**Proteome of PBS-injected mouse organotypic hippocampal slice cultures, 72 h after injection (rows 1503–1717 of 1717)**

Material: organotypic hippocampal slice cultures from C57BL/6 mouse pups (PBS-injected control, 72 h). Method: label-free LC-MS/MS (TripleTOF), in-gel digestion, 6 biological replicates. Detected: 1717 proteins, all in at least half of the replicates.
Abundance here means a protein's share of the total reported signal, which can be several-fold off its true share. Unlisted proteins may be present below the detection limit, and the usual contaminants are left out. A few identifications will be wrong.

Ndrg1, Protein NDRG1; 21 ppm, found in 5 of 6
Vps50, Syndetin; 21 ppm, found in 4 of 6
Atad3a, ATPase family AAA domain-containing protein 3A; 21 ppm, found in 4 of 6
Lancl2, LanC-like protein 2; 21 ppm, found in 3 of 6
Nsfl1c, NSFL1 cofactor p47; 21 ppm, found in 3 of 6
Tmed2, Transmembrane emp24 domain-containing protein 2; 20 ppm, found in 4 of 6
Ero1a, ERO1-like protein alpha; 20 ppm, found in 3 of 6
Gk, Glycerol kinase; 20 ppm, found in 4 of 6
Ube4a, Ubiquitin conjugation factor E4 A; 20 ppm, found in 5 of 6
Vac14, Protein VAC14 homolog; 20 ppm, found in 5 of 6
Inpp1, Inositol polyphosphate 1-phosphatase; 20 ppm, found in 3 of 6
Trappc9, Trafficking protein particle complex subunit 9; 20 ppm
Acot11, Acyl-coenzyme A thioesterase 11; 20 ppm, found in 3 of 6
Eif3g, Eukaryotic translation initiation factor 3 subunit G; 20 ppm, found in 3 of 6
Rheb, GTP-binding protein Rheb; 20 ppm, found in 3 of 6
Ube2m, NEDD8-conjugating enzyme Ubc12; 20 ppm, found in 3 of 6
Psap, Prosaposin; 20 ppm, found in 3 of 6
Arfgef3, Brefeldin A-inhibited guanine nucleotide-exchange protein 3; 20 ppm, found in 4 of 6
Wfs1, Wolframin; 20 ppm, found in 3 of 6
Dbt, Lipoamide acyltransferase component of branched-chain alpha-keto acid dehydrogenase complex, mitochondrial; 20 ppm, found in 5 of 6
Picalm, Phosphatidylinositol-binding clathrin assembly protein; 20 ppm, found in 3 of 6
Gsr, Glutathione reductase, mitochondrial; 20 ppm, found in 3 of 6
Cpne4, Copine-4; 20 ppm, found in 5 of 6
Npc1, NPC intracellular cholesterol transporter 1; 19 ppm, found in 5 of 6
Ipo4, Importin-4; 19 ppm, found in 4 of 6
Rer1, Protein RER1; 19 ppm, found in 4 of 6
Isoc2a, Isochorismatase domain-containing protein 2A; 19 ppm, found in 3 of 6
Stt3a, Dolichyl-diphosphooligosaccharide--protein glycosyltransferase subunit STT3A; 19 ppm, found in 4 of 6
Dgkz, Diacylglycerol kinase zeta; 19 ppm
Bcs1l, Mitochondrial chaperone BCS1; 19 ppm, found in 4 of 6
Astn1, Astrotactin-1; 19 ppm, found in 3 of 6
Glipr2, Golgi-associated plant pathogenesis-related protein 1; 19 ppm, found in 5 of 6
Nedd4l, E3 ubiquitin-protein ligase NEDD4-like; 19 ppm, found in 5 of 6
Tprg1l, Tumor protein p63-regulated gene 1-like protein; 19 ppm, found in 3 of 6
Ppp1r12a, Protein phosphatase 1 regulatory subunit 12A; 19 ppm, found in 4 of 6
Slc12a2, Solute carrier family 12 member 2; 19 ppm, found in 4 of 6
Slc6a17, Sodium-dependent neutral amino acid transporter SLC6A17; 19 ppm, found in 3 of 6
Necap1, Adaptin ear-binding coat-associated protein 1; 19 ppm, found in 3 of 6
Rab3gap1, Rab3 GTPase-activating protein catalytic subunit; 19 ppm
Tpd52, Tumor protein D52; 19 ppm, found in 3 of 6
Naga, Alpha-N-acetylgalactosaminidase; 19 ppm, found in 4 of 6
Stt3b, Dolichyl-diphosphooligosaccharide--protein glycosyltransferase subunit STT3B; 19 ppm, found in 5 of 6
Tpr, Nucleoprotein TPR; 19 ppm, found in 4 of 6
U2af2, Splicing factor U2AF 65 kDa subunit; 19 ppm, found in 3 of 6
Kpna3, Importin subunit alpha-4; 19 ppm, found in 4 of 6
Eif4b, Eukaryotic translation initiation factor 4B; 19 ppm, found in 3 of 6
Praf2, PRA1 family protein 2; 18 ppm, found in 4 of 6
Sipa1l1, Signal-induced proliferation-associated 1-like protein 1; 18 ppm, found in 5 of 6
Mcu, Calcium uniporter protein, mitochondrial; 18 ppm, found in 3 of 6
Inf2, Inverted formin-2; 18 ppm, found in 4 of 6
Plbd2, Putative phospholipase B-like 2; 18 ppm, found in 3 of 6
Kcnd2, A-type voltage-gated potassium channel KCND2; 18 ppm, found in 3 of 6
Rims1, Regulating synaptic membrane exocytosis protein 1; 18 ppm, found in 5 of 6
Uba6, Ubiquitin-like modifier-activating enzyme 6; 18 ppm, found in 4 of 6
Coro1b, Coronin-1B; 18 ppm, found in 3 of 6
Dgkh, Diacylglycerol kinase eta; 18 ppm, found in 4 of 6
Sptb, Spectrin beta chain, erythrocytic; 18 ppm, found in 3 of 6
Rraga/Rragb, Ras-related GTP-binding protein A; 18 ppm, found in 3 of 6
Huwe1, E3 ubiquitin-protein ligase HUWE1; 18 ppm, found in 3 of 6
Them4, Acyl-coenzyme A thioesterase THEM4; 18 ppm, found in 4 of 6
Htra1, Serine protease HTRA1; 18 ppm, found in 3 of 6
Hsd17b12, Very-long-chain 3-oxoacyl-CoA reductase; 18 ppm, found in 3 of 6
Cfb, Complement factor B; 17 ppm, found in 4 of 6
Enah, Protein enabled homolog; 17 ppm, found in 5 of 6
Sugt1, Protein SGT1 homolog; 17 ppm, found in 3 of 6
Flii, Protein flightless-1 homolog; 17 ppm, found in 4 of 6
Scfd1, Sec1 family domain-containing protein 1; 17 ppm, found in 4 of 6
Slc8a1, Sodium/calcium exchanger 1; 17 ppm, found in 3 of 6
Sacm1l, Phosphatidylinositol-3-phosphatase SAC1; 17 ppm, found in 3 of 6
Ndufs6, NADH dehydrogenase [ubiquinone] iron-sulfur protein 6, mitochondrial; 16 ppm, found in 4 of 6
Pclo, Protein piccolo; 16 ppm, found in 4 of 6
Coro2b, Coronin-2B; 16 ppm, found in 3 of 6
Sorl1, Sortilin-related receptor; 16 ppm, found in 4 of 6
Rdh11, Retinol dehydrogenase 11; 16 ppm, found in 4 of 6
Nedd8, Ubiquitin-like protein NEDD8; 16 ppm, found in 3 of 6
Gpx4, Phospholipid hydroperoxide glutathione peroxidase GPX4; 16 ppm, found in 3 of 6
Stk26/Stk25/Stk24, Serine/threonine-protein kinase 26; 16 ppm, found in 3 of 6
Cdh13, Cadherin-13; 16 ppm, found in 5 of 6
Wdr13, WD repeat-containing protein 13; 16 ppm, found in 3 of 6
Ptrh2, Peptidyl-tRNA hydrolase 2, mitochondrial; 16 ppm, found in 3 of 6
Smarca4, SWI/SNF-related matrix-associated actin-dependent regulator of chromatin subfamily A member 4; 16 ppm, found in 3 of 6
Atrn, Attractin; 16 ppm, found in 4 of 6
Bax, Apoptosis regulator BAX; 15 ppm, found in 3 of 6
Sumo1, Small ubiquitin-related modifier 1; 15 ppm, found in 4 of 6
Ppp6c, Serine/threonine-protein phosphatase 6 catalytic subunit; 15 ppm, found in 3 of 6
Tcerg1, Transcription elongation regulator 1; 15 ppm, found in 4 of 6
Fkbp15, FK506-binding protein 15; 15 ppm, found in 3 of 6
Plcb3, 1-phosphatidylinositol 4,5-bisphosphate phosphodiesterase beta-3; 15 ppm, found in 4 of 6
Gabrg2, Gamma-aminobutyric acid receptor subunit gamma-2; 15 ppm, found in 4 of 6
Eif3h, Eukaryotic translation initiation factor 3 subunit H; 15 ppm, found in 3 of 6
Pfdn2, Prefoldin subunit 2; 15 ppm, found in 3 of 6
Capn5, Calpain-5; 15 ppm, found in 3 of 6
Plppr4, Phospholipid phosphatase-related protein type 4; 15 ppm, found in 4 of 6
Rab3gap2, Rab3 GTPase-activating protein non-catalytic subunit; 15 ppm, found in 4 of 6
Tmx3, Protein disulfide-isomerase TMX3; 14 ppm, found in 3 of 6
Cul2, Cullin-2; 14 ppm, found in 3 of 6
Kpna6/Kpna1, Importin subunit alpha-7; 14 ppm, found in 3 of 6
Chd4/Chd5, Chromodomain-helicase-DNA-binding protein 4; 14 ppm, found in 5 of 6
Efl1, Elongation factor-like GTPase 1; 14 ppm
Sh3bgrl3, SH3 domain-binding glutamic acid-rich-like protein 3; 14 ppm, found in 3 of 6
Sult4a1, Sulfotransferase 4A1; 14 ppm, found in 3 of 6
Rpl22l1, Ribosomal protein eL22-like 1; 14 ppm, found in 5 of 6
Cdc5l, Cell division cycle 5-like protein; 14 ppm, found in 4 of 6
Slc7a14, Solute carrier family 7 member 14; 14 ppm, found in 5 of 6
Gabbr1, Gamma-aminobutyric acid type B receptor subunit 1; 14 ppm, found in 3 of 6
Brinp1, BMP/retinoic acid-inducible neural-specific protein 1; 14 ppm, found in 4 of 6
Lrrc8a, Volume-regulated anion channel subunit LRRC8A; 13 ppm, found in 4 of 6
Aimp1, Aminoacyl tRNA synthase complex-interacting multifunctional protein 1; 13 ppm, found in 3 of 6
Adgrl1, Adhesion G protein-coupled receptor L1; 13 ppm, found in 3 of 6
Ralgapb, Ral GTPase-activating protein subunit beta; 13 ppm, found in 3 of 6
Itpa, Inosine triphosphate pyrophosphatase; 13 ppm, found in 3 of 6
Cul4b, Cullin-4B; 13 ppm, found in 3 of 6
Tsg101, Tumor susceptibility gene 101 protein; 13 ppm, found in 4 of 6
Pgam5, Serine/threonine-protein phosphatase PGAM5, mitochondrial; 13 ppm, found in 4 of 6
Snrpa, U1 small nuclear ribonucleoprotein A; 13 ppm, found in 3 of 6
Slc7a5, Large neutral amino acids transporter small subunit 1; 13 ppm
Nup155, Nuclear pore complex protein Nup155; 13 ppm, found in 4 of 6
Vps18, Vacuolar protein sorting-associated protein 18 homolog; 13 ppm, found in 3 of 6
Snx4, Sorting nexin-4; 13 ppm, found in 3 of 6
Pik3r4, Phosphoinositide 3-kinase regulatory subunit 4; 13 ppm, found in 4 of 6
Eif3j1/Eif3j2, Eukaryotic translation initiation factor 3 subunit J-A; 13 ppm, found in 3 of 6
Faf2, FAS-associated factor 2; 13 ppm, found in 3 of 6
Atp2b4, Plasma membrane calcium-transporting ATPase 4; 13 ppm, found in 3 of 6
Suclg2, Succinate--CoA ligase [GDP-forming] subunit beta, mitochondrial; 13 ppm, found in 3 of 6
Inppl1, Phosphatidylinositol 3,4,5-trisphosphate 5-phosphatase 2; 13 ppm, found in 3 of 6
Gdpd1, Lysophospholipase D GDPD1; 13 ppm, found in 3 of 6
Arhgap39, Rho GTPase-activating protein 39; 13 ppm, found in 4 of 6
Ftl1, Ferritin light chain 1; 13 ppm, found in 3 of 6
Rbm25, RNA-binding protein 25; 13 ppm, found in 4 of 6
Ephb2, Ephrin type-B receptor 2; 13 ppm, found in 4 of 6
Tm9sf2, Transmembrane 9 superfamily member 2; 12 ppm, found in 3 of 6
Dst, Dystonin; 12 ppm, found in 4 of 6
Mybbp1a, Myb-binding protein 1A; 12 ppm, found in 4 of 6
Rapgef4, Rap guanine nucleotide exchange factor 4; 12 ppm, found in 3 of 6
Nckipsd, NCK-interacting protein with SH3 domain; 12 ppm, found in 3 of 6
Vps26a, Vacuolar protein sorting-associated protein 26A; 12 ppm, found in 3 of 6
Tiprl, TIP41-like protein; 12 ppm, found in 3 of 6
Ptk2, Focal adhesion kinase 1; 12 ppm, found in 4 of 6
Bphl, Serine hydrolase BPHL; 12 ppm, found in 3 of 6
Gfus, GDP-L-fucose synthase; 12 ppm, found in 3 of 6
Gak, Cyclin-G-associated kinase; 12 ppm, found in 4 of 6
Usp15, Ubiquitin carboxyl-terminal hydrolase 15; 11 ppm, found in 3 of 6
Vps25, Vacuolar protein-sorting-associated protein 25; 11 ppm, found in 4 of 6
Pmm1, Phosphomannomutase 1; 11 ppm, found in 3 of 6
Zfr, Zinc finger RNA-binding protein; 11 ppm, found in 3 of 6
Map1s, Microtubule-associated protein 1S; 11 ppm, found in 4 of 6
Kidins220, Protein Kidins220; 11 ppm, found in 5 of 6
Phf24, PHD finger protein 24; 11 ppm, found in 4 of 6
Nup93, Nuclear pore complex protein Nup93; 11 ppm, found in 3 of 6
Arhgap5, Rho GTPase-activating protein 5; 11 ppm, found in 3 of 6
Anxa11, Annexin A11; 11 ppm, found in 3 of 6
Ndufs5, NADH dehydrogenase [ubiquinone] iron-sulfur protein 5; 11 ppm, found in 4 of 6
Rragc/Rragd, Ras-related GTP-binding protein C; 11 ppm, found in 3 of 6
Agpat3, 1-acyl-sn-glycerol-3-phosphate acyltransferase gamma; 11 ppm, found in 3 of 6
Myg1, MYG1 exonuclease; 10 ppm, found in 3 of 6
Camsap2, Calmodulin-regulated spectrin-associated protein 2; 10 ppm, found in 4 of 6
Epm2aip1, EPM2A-interacting protein 1; 10 ppm, found in 3 of 6
Vps11, Vacuolar protein sorting-associated protein 11 homolog; 10 ppm, found in 4 of 6
Tecpr1, Tectonin beta-propeller repeat-containing protein 1; 10 ppm, found in 3 of 6
Limch1, LIM and calponin homology domains-containing protein 1; 10 ppm, found in 3 of 6
Apeh, Acylamino-acid-releasing enzyme; 9.9 ppm, found in 3 of 6
Rnf214, RING finger protein 214; 9.8 ppm, found in 4 of 6
Dmtn, Dematin; 9.4 ppm, found in 3 of 6
Shank1, SH3 and multiple ankyrin repeat domains protein 1; 9.1 ppm, found in 3 of 6
Rap1gap, Rap1 GTPase-activating protein 1; 9.1 ppm, found in 3 of 6
Fcsk, L-fucose kinase; 9 ppm, found in 4 of 6
Mmut, Methylmalonyl-CoA mutase, mitochondrial; 8.9 ppm, found in 3 of 6
Gclc, Glutamate--cysteine ligase catalytic subunit; 8.9 ppm, found in 3 of 6
Trappc11, Trafficking protein particle complex subunit 11; 8.9 ppm, found in 5 of 6
Cpped1, Serine/threonine-protein phosphatase CPPED1; 8.7 ppm, found in 4 of 6
Usp24, Ubiquitin carboxyl-terminal hydrolase 24; 8.7 ppm, found in 3 of 6
Igsf8, Immunoglobulin superfamily member 8; 8.7 ppm, found in 3 of 6
Rbm14, RNA-binding protein 14; 8.6 ppm, found in 3 of 6
Asns, Asparagine synthetase [glutamine-hydrolyzing]; 8.5 ppm, found in 3 of 6
Ahnak2, Isoform of E9PYB0, Protein Ahnak2; 8.4 ppm, found in 3 of 6
Slk, STE20-like serine/threonine-protein kinase; 8.4 ppm, found in 3 of 6
Ppm1h, Protein phosphatase 1H; 8.3 ppm, found in 3 of 6
Arfgef2, Brefeldin A-inhibited guanine nucleotide-exchange protein 2; 8.3 ppm, found in 3 of 6
Abcf1, ATP-binding cassette sub-family F member 1; 8.3 ppm, found in 3 of 6
Acin1, Apoptotic chromatin condensation inducer in the nucleus; 8.1 ppm, found in 3 of 6
Eif5b, Eukaryotic translation initiation factor 5B; 8.1 ppm, found in 3 of 6
Nisch, Nischarin; 8.1 ppm, found in 3 of 6
Gnb5, Guanine nucleotide-binding protein subunit beta-5; 8.1 ppm, found in 3 of 6
Bclaf1, Bcl-2-associated transcription factor 1; 8 ppm, found in 3 of 6
Cnpy2, Protein canopy homolog 2; 7.9 ppm, found in 3 of 6
Washc2, WASH complex subunit 2; 7.7 ppm, found in 3 of 6
Vcpip1, Deubiquitinating protein VCPIP1; 7.3 ppm, found in 3 of 6
Pdpr, Pyruvate dehydrogenase phosphatase regulatory subunit, mitochondrial; 6.9 ppm, found in 3 of 6
Ptpn23, Tyrosine-protein phosphatase non-receptor type 23; 6.8 ppm, found in 3 of 6
Exoc1, Exocyst complex component 1; 6.7 ppm, found in 3 of 6
Mpdu1, Mannose-P-dolichol utilization defect 1 protein; 6.7 ppm, found in 4 of 6
Eipr1, EARP and GARP complex-interacting protein 1; 6.7 ppm, found in 3 of 6
Ogfr, Opioid growth factor receptor; 6.5 ppm, found in 4 of 6
Cars1, Cysteine--tRNA ligase, cytoplasmic; 6.4 ppm, found in 3 of 6
Atp13a1, Endoplasmic reticulum transmembrane helix translocase; 6.1 ppm, found in 3 of 6
Smarca5, SWI/SNF-related matrix-associated actin-dependent regulator of chromatin subfamily A member 5; 6 ppm, found in 3 of 6
Wasl, Actin nucleation-promoting factor WASL; 5.9 ppm, found in 3 of 6
Mark2, Serine/threonine-protein kinase MARK2; 5.8 ppm, found in 3 of 6
Rasa1, Protein Rasa1; 5.7 ppm, found in 3 of 6
Plxna2, Plexin-A2; 5.6 ppm, found in 3 of 6
Slc12a4, Solute carrier family 12 member 4; 5.5 ppm, found in 3 of 6
Itgb5, Integrin beta-5; 5.4 ppm, found in 3 of 6
Ube2k, Ubiquitin-conjugating enzyme E2 K; 5.4 ppm, found in 3 of 6
Mogs, Mannosyl-oligosaccharide glucosidase; 5.4 ppm, found in 3 of 6
Ppm1b, Protein phosphatase 1B; 5.1 ppm, found in 3 of 6
Dgki, Diacylglycerol kinase iota; 5 ppm, found in 3 of 6
Pacs2, Phosphofurin acidic cluster sorting protein 2; 5 ppm, found in 3 of 6
Ndufb11, NADH dehydrogenase [ubiquinone] 1 beta subcomplex subunit 11, mitochondrial; 5 ppm, found in 3 of 6
Arhgap23, Rho GTPase-activating protein 23; 4.7 ppm, found in 3 of 6
Evi5l, Isoform of H3BKQ3, Protein Evi5l; 4.5 ppm, found in 3 of 6
Sv2c, Synaptic vesicle glycoprotein 2C; 4.5 ppm, found in 3 of 6
Sri, Sorcin; 4.1 ppm, found in 3 of 6
Ybx1/Ybx2/Ybx3, Y-box-binding protein 1; 3.3 ppm, found in 3 of 6
Atp5if1, ATPase inhibitor, mitochondrial; 3.2 ppm, found in 3 of 6
Aplp1, Amyloid beta precursor like protein 1; 1.4 ppm, found in 3 of 6